## Rnf169 – E3 ubiquitin-protein ligase RNF169 in Mus musculus

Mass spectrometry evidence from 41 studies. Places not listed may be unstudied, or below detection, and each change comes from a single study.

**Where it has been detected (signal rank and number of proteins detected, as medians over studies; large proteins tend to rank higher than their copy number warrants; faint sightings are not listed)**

  mast cells [#650 of 6600 (1 study)]
  naive CD4+ T cells [#2400 of 4500 (1 study)]
  induced regulatory T cells [#2500 of 3800 (1 study)]
  somites [#3800 of 7800 (1 study)]
  activated CD4+ T cells [#2900 of 4400 (1 study)]
  anterior presomitic mesoderm [#3900 of 7800 (1 study)]
  Th17 cells [#3600 of 6000 (1 study)]
  posterior presomitic mesoderm [#4100 of 7800 (1 study)]
  embryonic stem cells [#3700 of 6100 (4 studies, 2900 to 5100)]
  B cells [#4000 of 6000 (1 study)]
  microglia [#4400 of 7000 (3 studies, 2900 to 6300)]
  pluripotent stem cells [#4500 of 7000 (1 study)]
  T cells [#4700 of 7400 (1 study)]
  blood progenitor cells [#5000 of 8300 (1 study)]
  lymph node T cells [#4600 of 7000 (1 study)]
  CD8 T cells [#4600 of 6700 (3 studies, 3200 to 5400)]
  glomerulus [#4900 of 7400 (2 studies, 4100 to 5700)]
  retina [#5000 of 7300 (1 study)]
  hepatoma cells [#5700 of 8600 (1 study)]

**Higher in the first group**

  primary B cells from mouse lymph nodes | MYCi361 vs untreated, both activated | 5× (n=3)
  in vitro activated cytotoxic T lymphocytes from mouse, maintained in IL-2 | Usp30 knockout vs wild type, IL-2 maintained | 1.9× (n=4)
  in vitro activated cytotoxic T lymphocytes from mouse, maintained in IL-2 | Usp30 knockout vs wild type, both restimulated with anti-CD3 for 4.5 h plus cycloheximide | 1.8× (n=4)
  mouse embryonic fibroblasts and early iPSC colonies during reprogramming with Yamanaka factors | CYLD-deficient vs wild-type, day 4 of reprogramming | 2× (n=3)
  allograft tumors of mouse melanoma cells grown in C57BL/6 mice | Ndufs4 knockout vs non-targeting control | 1.5× (n=4)
  murine T cells | hypoxia vs normoxia, wild type | 1.6× (n=4)

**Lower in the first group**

  primary B cells from mouse lymph nodes, activated in culture | LPS + IL-4 stimulation vs naive | 3.6× (n=3)
  primary B cells from mouse lymph nodes | activated vs naive | 18× (n=3)
  CD19+ B cells sorted from lymph nodes of adult C57BL/6 mice | LPS and IL-4 (24 h) vs naive | 2.7× (n=3)
  B cells purified from lymph nodes of adult C57BL/6 mice | anti-CD40 + IL-4 (40 h) vs naive | 2.9× (n=3)
  B cells purified from lymph nodes of adult C57BL/6 mice | anti-IgM (40 h) vs naive | 4.6× (n=3)
  B cells purified from lymph nodes of adult C57BL/6 mice | anti-IgM + anti-CD40 (40 h) vs naive | 4.1× (n=3)
  B cells purified from lymph nodes of adult C57BL/6 mice | anti-IgM + anti-CD40 + IL-4 (40 h) vs naive | 3.6× (n=3)
  B cells purified from lymph nodes of adult C57BL/6 mice | anti-IgM + IL-4 (40 h) vs naive | 3.7× (n=3)
  cytoplasmic fraction of bone marrow cells from INR leukemic mice co-cultured with bone marrow endothelial cells | Compound 27 Elovl1 inhibitor (5 days) vs vehicle | 2.1× (n=3)
  membrane fraction of bone marrow cells from INR leukemic mice co-cultured with bone marrow endothelial cells | Compound 27 Elovl1 inhibitor (7 days) vs vehicle | 2.5× (n=3)
  sorted CD45-intermediate B220-intermediate IgM-negative pro- and pre-B cell precursors from bone marrow of mice | leukemia with heterozygous mutant IL7R vs control pro/pre-B cells | 1.8× (n=3)
  mouse Hepa1-6 hepatoma cells | 6-AN/Cys@ZIF-8 (24 h) vs untreated | 1.7× (n=4)
  Lin-negative leukemia stem cells sorted from spleens of leukemic mice | Slc6a6 (TauT) knockout vs wild type | 1.6× (n=5)
  livers of adult female mice after 24 h fasting | hepatocyte Tsc1 knockout with RagA GTP vs wild type | 1.5× (n=4)
  primary hepatocytes isolated from liver of adult male C57BL/6NTac mice and 2D-cultured vs liver of adult male C57BL/6NTac mice | 24 h 2D culture of primary hepatocytes vs whole liver | quantified only in Liver (n=8)

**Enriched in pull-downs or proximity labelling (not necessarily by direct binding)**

  streptavidin pull-downs of nuclear lysates from mouse embryonic stem cells expressing BASU-tagged constructs | CBX1 reader-BASU pull-down vs nuclear BASU alone | 3.3× (n=4)
  streptavidin pull-downs of nuclear lysates from mouse embryonic stem cells expressing BASU-tagged constructs | CBX7 reader-BASU pull-down vs nuclear BASU alone | 3.7× (n=4)
  streptavidin pull-downs of biotinylated proteins from S-phase synchronized mouse NIH3T3 cells | MCM2-TurboID pull-down vs control | quantified only in MCM2 (n=2)
  streptavidin pull-downs of biotinylated proteins from S-phase synchronized mouse NIH3T3 cells | POLE3-TurboID pull-down vs control | quantified only in POLE3 (n=2)
  streptavidin pull-downs of biotinylated proteins from S-phase synchronized mouse NIH3T3 cells | POLE4-TurboID pull-down vs control | quantified only in POLE4 (n=2)

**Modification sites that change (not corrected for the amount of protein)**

  S234 phosphorylation (E9Q7F2): mouse embryonic stem cells grown in SILAC medium | etoposide (0.5 µM, 4 h) vs untreated | 1.6× higher (n=2)
  S234 and/or S236 phosphorylation (E9Q7F2): quiescent primary lung fibroblasts from mice, grown to confluence in culture | 32 °C vs 37 °C, both in 350 mOsm/l medium | 1.6× lower (n=2)
  S279 phosphorylation (E9Q7F2): mouse 3T3-L1 adipocytes differentiated in culture | dexamethasone vs untreated, both insulin-stimulated | 3.7× higher (n=4)
  S279 phosphorylation (E9Q7F2): mouse 3T3-L1 adipocytes differentiated in culture | antimycin A vs untreated, both insulin-stimulated | 3.7× higher (n=4)
  S279 phosphorylation (E9Q7F2): mouse Ba/F3 cells expressing FLT3-ITD with the insertion in the juxtamembrane domain | quizartinib (24 h) vs untreated | 2.6× higher (n=4)
  S309 phosphorylation (E9Q7F2): mouse Ba/F3 cells expressing FLT3-ITD with the insertion in the juxtamembrane domain | quizartinib (24 h) vs untreated | 4.4× higher (n=4)
  S309 phosphorylation (E9Q7F2): mouse Ba/F3 cells expressing FLT3-ITD with the insertion in the tyrosine kinase domain | quizartinib (24 h) vs untreated | 3.6× higher (n=4)
  S326 phosphorylation (E9Q7F2): mouse embryonic stem cells grown in SILAC medium | etoposide (0.5 µM, 4 h) vs untreated | 1.8× higher (n=2)
  S355 phosphorylation (E9Q7F2): mouse Ba/F3 pro-B cells expressing JAK2 | EPO vs untreated, wild-type JAK2 | 1.7× lower (n=4)
  S355 phosphorylation (E9Q7F2): mouse Ba/F3 pro-B cells expressing JAK2 | ruxolitinib and EPO vs EPO alone, wild-type JAK2 | 1.9× higher (n=4)
  S358 and/or S361 phosphorylation (E9Q7F2): mouse Ba/F3 pro-B cells expressing JAK2 | ruxolitinib and EPO vs EPO alone, wild-type JAK2 | 1.9× higher (n=4)
  S361 phosphorylation (E9Q7F2): mouse Ba/F3 cells expressing FLT3-ITD with the insertion in the juxtamembrane domain | quizartinib (24 h) vs untreated | 3.5× higher (n=4)
  S390 phosphorylation (E9Q7F2): mouse 3T3-L1 adipocytes differentiated in culture | dexamethasone vs untreated, both insulin-stimulated | 2.6× higher (n=4)
  S390 phosphorylation (E9Q7F2): mouse embryonic stem cells grown in SILAC medium | etoposide (0.5 µM, 4 h) vs untreated | 1.5× higher (n=2)
  S630 phosphorylation (E9Q7F2): mouse Ba/F3 cells expressing FLT3-ITD with the insertion in the juxtamembrane domain | quizartinib (24 h) vs untreated | 3× higher (n=4)
  S630 phosphorylation (E9Q7F2): mouse Ba/F3 cells expressing FLT3-ITD with the insertion in the tyrosine kinase domain | quizartinib (24 h) vs untreated | 2.4× higher (n=4)
  S679 phosphorylation (E9Q7F2): mouse Ba/F3 pro-B cells expressing JAK2 | EPO vs untreated, wild-type JAK2 | 1.7× higher (n=4)
  S679 phosphorylation (E9Q7F2): mouse Ba/F3 pro-B cells expressing JAK2 | ruxolitinib and EPO vs EPO alone, wild-type JAK2 | 2.8× lower (n=4)